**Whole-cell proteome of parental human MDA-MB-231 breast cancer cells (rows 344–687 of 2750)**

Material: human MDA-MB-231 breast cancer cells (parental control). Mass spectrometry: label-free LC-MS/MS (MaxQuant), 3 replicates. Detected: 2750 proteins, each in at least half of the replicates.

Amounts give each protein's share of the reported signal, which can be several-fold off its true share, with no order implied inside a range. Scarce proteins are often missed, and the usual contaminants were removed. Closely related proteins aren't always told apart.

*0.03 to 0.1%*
AARS1 (Alanine--tRNA ligase, cytoplasmic)
ABCE1 (ATP-binding cassette sub-family E member 1)
ABCF1 (ATP-binding cassette sub-family F member 1)
ACAT1 (Acetyl-CoA acetyltransferase, mitochondrial)
ACAT2 (Acetyl-CoA acetyltransferase, cytosolic)
ACO1 (Cytoplasmic aconitate hydratase)
ACTR2 (Actin-related protein 2)
ACTR3 (Actin-related protein 3)
AHSA1 (Activator of 90 kDa heat shock protein ATPase homolog 1)
AIMP1 (Aminoacyl tRNA synthase complex-interacting multifunctional protein 1)
ALDH18A1 (Delta-1-pyrroline-5-carboxylate synthase)
ALYREF (THO complex subunit 4)
ANP32B (Acidic leucine-rich nuclear phosphoprotein 32 family member B)
ANP32E (Acidic leucine-rich nuclear phosphoprotein 32 family member E)
AP2B1 (AP-2 complex subunit beta)
APEX1 (DNA repair nuclease/redox regulator APEX1)
API5 (Apoptosis inhibitor 5)
ARCN1 (Coatomer subunit delta)
ARF4 (ADP-ribosylation factor 4)
ARPC2 (Actin-related protein 2/3 complex subunit 2)
BCAP31 (B-cell receptor-associated protein 31)
BCLAF1 (Bcl-2-associated transcription factor 1)
BSG (Basigin)
BTF3 (Transcription factor BTF3)
BUB3 (Mitotic checkpoint protein BUB3)
BZW1 (eIF5-mimic protein 2)
CAPG (Macrophage-capping protein)
CAPN2 (Calpain-2 catalytic subunit)
CAPRIN1 (Caprin-1)
CAPZA1 (F-actin-capping protein subunit alpha-1)
CAV1 (Caveolin-1)
CBX3 (Chromobox protein homolog 3)
CDC42 (Cell division control protein 42 homolog)
CDK1 (Cyclin-dependent kinase 1)
CHMP1B (Charged multivesicular body protein 1b)
CHORDC1 (Cysteine and histidine-rich domain-containing protein 1)
CLTA (Clathrin light chain A)
CNBP (CCHC-type zinc finger nucleic acid binding protein)
COPB1 (Coatomer subunit beta)
COPG1 (Coatomer subunit gamma-1)
COTL1 (Coactosin-like protein)
CS (Citrate synthase, mitochondrial)
CSTB (Cystatin-B)
CYCS (Cytochrome c)
CYRIB (CYFIP-related Rac1 interactor B)
DBI (Acyl-CoA-binding protein)
DDX1 (ATP-dependent RNA helicase DDX1)
DEK (Protein DEK)
DHX15 (ATP-dependent RNA helicase DHX15)
DNAJA1 (DnaJ homolog subfamily A member 1)
DNAJA2 (DnaJ homolog subfamily A member 2)
DNMT1 (DNA (cytosine-5)-methyltransferase 1)
DPYSL2 (Dihydropyrimidinase-related protein 2)
DSTN (Destrin)
DUT (Deoxyuridine 5'-triphosphate nucleotidohydrolase, mitochondrial)
ECHS1 (Enoyl-CoA hydratase, mitochondrial)
EEA1 (Early endosome antigen 1)
EFTUD2 (116 kDa U5 small nuclear ribonucleoprotein component)
EGFR (Epidermal growth factor receptor)
EHD1 (EH domain-containing protein 1)
EIF2S2 (Eukaryotic translation initiation factor 2 subunit 2)
EIF3D (Eukaryotic translation initiation factor 3 subunit D)
EIF3E (Eukaryotic translation initiation factor 3 subunit E)
EIF3G (Eukaryotic translation initiation factor 3 subunit G)
EIF3H (Eukaryotic translation initiation factor 3 subunit H)
EIF3M (Eukaryotic translation initiation factor 3 subunit M)
EIF4B (Eukaryotic translation initiation factor 4B)
EIF4G2 (Eukaryotic translation initiation factor 4 gamma 2)
EIF4H (Eukaryotic translation initiation factor 4H)
ERH (Enhancer of rudimentary homolog)
ERP29 (Endoplasmic reticulum resident protein 29)
ESYT1 (Extended synaptotagmin-1)
ETFA (Electron transfer flavoprotein subunit alpha, mitochondrial)
FABP5 (Fatty acid-binding protein 5)
FAU (Ubiquitin-like FUBI-ribosomal protein eS30 fusion protein)
FBL (rRNA 2'-O-methyltransferase fibrillarin)
FDPS (Farnesyl pyrophosphate synthase)
FH (Fumarate hydratase, mitochondrial)
FKBP1A (Peptidyl-prolyl cis-trans isomerase FKBP1A)
FXR1 (RNA-binding protein FXR1)
GCN1 (Stalled ribosome sensor GCN1)
GFPT1 (Glutamine--fructose-6-phosphate aminotransferase [isomerizing] 1)
GMPS (GMP synthase [glutamine-hydrolyzing])
GNB1 (Guanine nucleotide-binding protein G(I)/G(S)/G(T) subunit beta-1)
GOT1 (Aspartate aminotransferase, cytoplasmic)
GSPT1 (Eukaryotic peptide chain release factor GTP-binding subunit ERF3A)
GSS (Glutathione synthetase)
HADHA (Trifunctional enzyme subunit alpha, mitochondrial)
HADHB (Trifunctional enzyme subunit beta, mitochondrial)
HINT1 (Adenosine 5'-monophosphoramidase HINT1)
HK2 (Hexokinase-2)
HLA-C (HLA class I histocompatibility antigen, C alpha chain)
HMGB2 (High mobility group protein B2)
HNRNPAB (Heterogeneous nuclear ribonucleoprotein A/B)
HNRNPDL (Heterogeneous nuclear ribonucleoprotein D-like)
HNRNPH3 (Heterogeneous nuclear ribonucleoprotein H3)
HNRNPUL1 (Heterogeneous nuclear ribonucleoprotein U-like protein 1)
HNRNPUL2 (Heterogeneous nuclear ribonucleoprotein U-like protein 2)
HPCAL1/HPCA (Hippocalcin-like protein 1)
HUWE1 (E3 ubiquitin-protein ligase HUWE1)
IARS1 (Isoleucine--tRNA ligase, cytoplasmic)
IMMT (MICOS complex subunit MIC60)
IPO5 (Importin-5)
ITGA2 (Integrin alpha-2)
KARS1 (Lysine--tRNA ligase)
KHDRBS1 (KH domain-containing, RNA-binding, signal transduction-associated protein 1)
KPNA2 (Importin subunit alpha-1)
KTN1 (Kinectin)
LARS1 (Leucine--tRNA ligase, cytoplasmic)
LASP1 (LIM and SH3 domain protein 1)
LMNB2 (Lamin-B2)
LUC7L2 (Putative RNA-binding protein Luc7-like 2)
MACROH2A1 (Core histone macro-H2A.1)
MAP4 (Microtubule-associated protein 4)
MARS1 (Methionine--tRNA ligase, cytoplasmic)
MAT2A (S-adenosylmethionine synthase isoform type-2)
METAP2 (Methionine aminopeptidase 2)
MMP1 (Interstitial collagenase)
NASP (Nuclear autoantigenic sperm protein)
NOP56 (Nucleolar protein 56)
NPEPPS (Puromycin-sensitive aminopeptidase)
NSUN2 (RNA cytosine C(5)-methyltransferase NSUN2)
NT5E (5'-nucleotidase)
NUMA1 (Nuclear mitotic apparatus protein 1)
OAT (Ornithine aminotransferase, mitochondrial)
PARP1 (Poly [ADP-ribose] polymerase 1)
PCMT1 (Protein-L-isoaspartate(D-aspartate) O-methyltransferase)
PDCD6IP (Programmed cell death 6-interacting protein)
PDLIM1 (PDZ and LIM domain protein 1)
PDLIM5 (PDZ and LIM domain protein 5)
PFKP (ATP-dependent 6-phosphofructokinase, platelet type)
PGD (6-phosphogluconate dehydrogenase, decarboxylating)
PGM1 (Phosphoglucomutase-1)
PLIN3 (Perilipin-3)
PNP (Purine nucleoside phosphorylase)
PPIL1 (Peptidyl-prolyl cis-trans isomerase-like 1)
PPM1G (Protein phosphatase 1G)
PPP1R12A (Protein phosphatase 1 regulatory subunit 12A)
PPP2CB (Serine/threonine-protein phosphatase 2A catalytic subunit beta isoform)
PREP (Prolyl endopeptidase)
PRMT1 (Protein arginine N-methyltransferase 1)
PRMT5 (Protein arginine N-methyltransferase 5)
PSAP (Prosaposin)
PSMA2 (Proteasome subunit alpha type-2)
PSMA3 (Proteasome subunit alpha type-3)
PSMA4 (Proteasome subunit alpha type-4)
PSMA6 (Proteasome subunit alpha type-6)
PSMA7 (Proteasome subunit alpha type-7)
PSMB1 (Proteasome subunit beta type-1)
PSMB2 (Proteasome subunit beta type-2)
PSMC2 (26S proteasome regulatory subunit 7)
PSMC3 (26S proteasome regulatory subunit 6A)
PSMC5 (26S proteasome regulatory subunit 8)
PSMC6 (26S proteasome regulatory subunit 10B)
PSMD1 (26S proteasome non-ATPase regulatory subunit 1)
PSMD11 (26S proteasome non-ATPase regulatory subunit 11)
PSMD12 (26S proteasome non-ATPase regulatory subunit 12)
PSMD13 (26S proteasome non-ATPase regulatory subunit 13)
PSMD3 (26S proteasome non-ATPase regulatory subunit 3)
PSME3 (Proteasome activator complex subunit 3)
PSPC1 (Paraspeckle component 1)
PUF60 (Poly(U)-binding-splicing factor PUF60)
PYGB (Glycogen phosphorylase, brain form)
PYGL (Glycogen phosphorylase, liver form)
QARS1 (Glutamine--tRNA ligase)
RAB11B (Ras-related protein Rab-11B)
RAB6A/RAB6B (Ras-related protein Rab-6A)
RAB7A (Ras-related protein Rab-7a)
RAC1 (Ras-related C3 botulinum toxin substrate 1)
RAD23B (UV excision repair protein RAD23 homolog B)
RALY (RNA-binding protein Raly)
RANBP2 (E3 SUMO-protein ligase RanBP2)
RANGAP1 (Ran GTPase-activating protein 1)
RAP1B (Ras-related protein Rap-1b)
RARS1 (Arginine--tRNA ligase, cytoplasmic)
RBM8A (RNA-binding protein 8A)
RCN1 (Reticulocalbin-1)
RPL17 (Large ribosomal subunit protein uL22)
RPL24 (Large ribosomal subunit protein eL24)
RPL29 (Large ribosomal subunit protein eL29)
RPL34 (Large ribosomal subunit protein eL34)
RPL35 (Large ribosomal subunit protein uL29)
RPL36 (Large ribosomal subunit protein eL36)
RPL36AL (Ribosomal protein eL42-like)
RPL37A (Large ribosomal subunit protein eL43)
RPS15 (Small ribosomal subunit protein uS19)
RPS15A (Small ribosomal subunit protein uS8)
RPS16 (Small ribosomal subunit protein uS9)
RPS21 (Small ribosomal subunit protein eS21)
RPS23 (Small ribosomal subunit protein uS12)
RPS24 (Small ribosomal subunit protein eS24)
RPS26/RPS26P11 (Small ribosomal subunit protein eS26)
RPS27 (Small ribosomal subunit protein eS27)
RRBP1 (Ribosome-binding protein 1)
RTCB (RNA-splicing ligase RtcB homolog)
RUVBL1 (RuvB-like 1)
RUVBL2 (RuvB-like 2)
SAFB (Scaffold attachment factor B1)
SARS1 (Serine--tRNA ligase, cytoplasmic)
SEPTIN2 (Septin-2)
SEPTIN7 (Septin-7)
SEPTIN9 (Septin-9)
SF3A1 (Splicing factor 3A subunit 1)
SF3B1 (Splicing factor 3B subunit 1)
SF3B2 (Splicing factor 3B subunit 2)
SF3B3 (Splicing factor 3B subunit 3)
SH3BGRL3 (SH3 domain-binding glutamic acid-rich-like protein 3)
SLC2A1 (Solute carrier family 2, facilitated glucose transporter member 1)
SLC3A2 (Amino acid transporter heavy chain SLC3A2)
SMC3 (Structural maintenance of chromosomes protein 3)
SNRNP200 (U5 small nuclear ribonucleoprotein 200 kDa helicase)
SNRNP70 (U1 small nuclear ribonucleoprotein 70 kDa)
SNRPD3 (Small nuclear ribonucleoprotein Sm D3)
SNRPG/SNRPGP15 (Small nuclear ribonucleoprotein G)
SRP9 (Signal recognition particle 9 kDa protein)
SRPK1 (SRSF protein kinase 1)
SRSF1 (Serine/arginine-rich splicing factor 1)
SRSF2 (Serine/arginine-rich splicing factor 2)
SRSF3 (Serine/arginine-rich splicing factor 3)
SRSF6 (Serine/arginine-rich splicing factor 6)
SRSF7 (Serine/arginine-rich splicing factor 7)
SRSF9 (Serine/arginine-rich splicing factor 9)
SSRP1 (FACT complex subunit SSRP1)
ST13/ST13P5/ST13P4 (Hsc70-interacting protein)
STRAP (Serine-threonine kinase receptor-associated protein)
TBCA (Tubulin-specific chaperone A)
TIMM44 (Mitochondrial import inner membrane translocase subunit TIM44)
TNPO1 (Transportin-1)
TOMM34 (Mitochondrial import receptor subunit TOM34)
TPD52L2 (Tumor protein D54)
TPR (Nucleoprotein TPR)
TRAP1 (Heat shock protein 75 kDa, mitochondrial)
TUBB8 (Tubulin beta-8 chain)
TXNDC5 (Thioredoxin domain-containing protein 5)
U2AF2 (Splicing factor U2AF 65 kDa subunit)
UAP1 (UDP-N-acetylhexosamine pyrophosphorylase)
UBE2V1 (Ubiquitin-conjugating enzyme E2 variant 1)
VAPA (Vesicle-associated membrane protein-associated protein A)
VPS35 (Vacuolar protein sorting-associated protein 35)

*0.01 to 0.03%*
ACTL6A (Actin-like protein 6A)
ACTR1A (Alpha-centractin)
AKR1B1 (Aldo-keto reductase family 1 member B1)
ARHGDIB (Rho GDP-dissociation inhibitor 2)
ARPC1B (Actin-related protein 2/3 complex subunit 1B)
ATP1B3 (Sodium/potassium-transporting ATPase subunit beta-3)
ATP5F1C (ATP synthase F(1) complex subunit gamma, mitochondrial)
B2M (Beta-2-microglobulin)
BASP1 (Brain acid soluble protein 1)
BCCIP (BRCA2 and CDKN1A-interacting protein)
BZW2 (eIF5-mimic protein 1)
CAPNS1 (Calpain small subunit 1)
CAPZB (F-actin-capping protein subunit beta)
CAVIN1 (Caveolae-associated protein 1)
CD59 (CD59 glycoprotein)
CHD4 (Chromodomain-helicase-DNA-binding protein 4)
COPB2 (Coatomer subunit beta')
CORO1B (Coronin-1B)
COX4I1 (Cytochrome c oxidase subunit 4 isoform 1, mitochondrial)
CPNE1 (Copine-1)
CTTN (Src substrate cortactin)
CYB5R3 (NADH-cytochrome b5 reductase 3)
DCTN1 (Dynactin subunit 1)
DCTN2 (Dynactin subunit 2)
DDAH1 (N(G),N(G)-dimethylarginine dimethylaminohydrolase 1)
DDOST (Dolichyl-diphosphooligosaccharide--protein glycosyltransferase 48 kDa subunit)
DDX46 (Probable ATP-dependent RNA helicase DDX46)
DNM2 (Dynamin-2)
EIF5 (Eukaryotic translation initiation factor 5)
ELOC (Elongin-C)
EPB41L2 (Band 4.1-like protein 2)
EPB41L3 (Band 4.1-like protein 3)
ERO1A (ERO1-like protein alpha)
FKBP10 (Peptidyl-prolyl cis-trans isomerase FKBP10)
G6PD (Glucose-6-phosphate 1-dehydrogenase)
GLRX3 (Glutaredoxin-3)
H2AZ2/H2AZ1 (Histone H2A.V)
HARS1 (Histidine--tRNA ligase, cytoplasmic)
HDAC2 (Histone deacetylase 2)
HPRT1 (Hypoxanthine-guanine phosphoribosyltransferase)
HSD17B10 (3-hydroxyacyl-CoA dehydrogenase type-2)
IDH1 (Isocitrate dehydrogenase [NADP] cytoplasmic)
ISG15 (Ubiquitin-like protein ISG15)
LAP3 (Cytosol aminopeptidase)
MARCKS (Myristoylated alanine-rich C-kinase substrate)
MCM3 (DNA replication licensing factor MCM3)
MT2A/MT1G (Metallothionein-2)
MTA2 (Metastasis-associated protein MTA2)
NAA15 (N-alpha-acetyltransferase 15, NatA auxiliary subunit)
NCEH1 (Neutral cholesterol ester hydrolase 1)
NUDCD1 (NudC domain-containing protein 1)
PABPC4 (Polyadenylate-binding protein 4)
PDIA4 (Protein disulfide-isomerase A4)
PPIF (Peptidyl-prolyl cis-trans isomerase F, mitochondrial)
PRDX4 (Peroxiredoxin-4)
PRDX5 (Peroxiredoxin-5, mitochondrial)
PRPS2 (Ribose-phosphate pyrophosphokinase 2)
PSMB4 (Proteasome subunit beta type-4)
PSMB6 (Proteasome subunit beta type-6)
PSMC4 (26S proteasome regulatory subunit 6B)
PSMD4 (26S proteasome non-ATPase regulatory subunit 4)
PSMD6 (26S proteasome non-ATPase regulatory subunit 6)
PSMD7 (26S proteasome non-ATPase regulatory subunit 7)
PSME1 (Proteasome activator complex subunit 1)
PTPN11 (Tyrosine-protein phosphatase non-receptor type 11)
RAB10 (Ras-related protein Rab-10)
RAE1 (mRNA export factor RAE1)
RBM14 (RNA-binding protein 14)
RBM39 (RNA-binding protein 39)
RPL14 (Large ribosomal subunit protein eL14)
RPL18 (Large ribosomal subunit protein eL18)
RPL38 (Large ribosomal subunit protein eL38)
RPN2 (Dolichyl-diphosphooligosaccharide--protein glycosyltransferase subunit 2)
RTRAF (RNA transcription, translation and transport factor protein)
S100A10 (Protein S100-A10)
SAR1A (Small COPII coat GTPase SAR1A)
SBDS (Ribosome maturation protein SBDS)
SDHA (Succinate dehydrogenase [ubiquinone] flavoprotein subunit, mitochondrial)
SEC22B (Vesicle-trafficking protein SEC22b)
SF3A3 (Splicing factor 3A subunit 3)
SLC25A5 (ADP/ATP translocase 2)
SLIRP (SRA stem-loop-interacting RNA-binding protein, mitochondrial)
SMARCA5 (SWI/SNF-related matrix-associated actin-dependent regulator of chromatin subfamily A member 5)
SNRPA (U1 small nuclear ribonucleoprotein A)
SNRPN/SNRPB (Small nuclear ribonucleoprotein-associated protein N)
SORD (Sorbitol dehydrogenase)
SPANXB1 (Sperm protein associated with the nucleus on the X chromosome B1)
SRP14 (Signal recognition particle 14 kDa protein)
SRP68 (Signal recognition particle subunit SRP68)
SRRT (Serrate RNA effector molecule homolog)
SUMO3 (Small ubiquitin-related modifier 3)
TARDBP (TAR DNA-binding protein 43)
TECR (Very-long-chain enoyl-CoA reductase)
TFAM (Transcription factor A, mitochondrial)
THRAP3 (Thyroid hormone receptor-associated protein 3)
TMED10 (Transmembrane emp24 domain-containing protein 10)
TUBB6 (Tubulin beta-6 chain)
TYMS (Thymidylate synthase)
U2AF1 (Splicing factor U2AF 35 kDa subunit)
UBAP2L (Ubiquitin-associated protein 2-like)
UBE2L3/UBE2L5 (Ubiquitin-conjugating enzyme E2 L3)
UBE2M (NEDD8-conjugating enzyme Ubc12)
UQCRC1 (Cytochrome b-c1 complex subunit 1, mitochondrial)
XPO5 (Exportin-5)
YARS1 (Tyrosine--tRNA ligase, cytoplasmic)